Danio rerio prx (Periaxin)

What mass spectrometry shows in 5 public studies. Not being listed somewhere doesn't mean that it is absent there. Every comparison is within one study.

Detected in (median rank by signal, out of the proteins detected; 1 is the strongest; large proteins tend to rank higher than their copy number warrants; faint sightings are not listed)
eye | rank 320 of 2700 (1 study)
larval trunk | rank 520 of 5700 (1 study)
larva | rank 660 of 6000 (1 study)
ventricle | rank 760 of 5000 (1 study)

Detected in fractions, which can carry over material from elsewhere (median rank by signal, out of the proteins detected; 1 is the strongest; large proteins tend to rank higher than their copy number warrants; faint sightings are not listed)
lens, nucleus | rank 85 of 1500 (1 study)
lens, cortex | rank 200 of 1600 (1 study)

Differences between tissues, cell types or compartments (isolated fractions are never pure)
lens nucleus vs lens cortex — lens of adult wild-type AB zebrafish — 3.9× higher (n=3)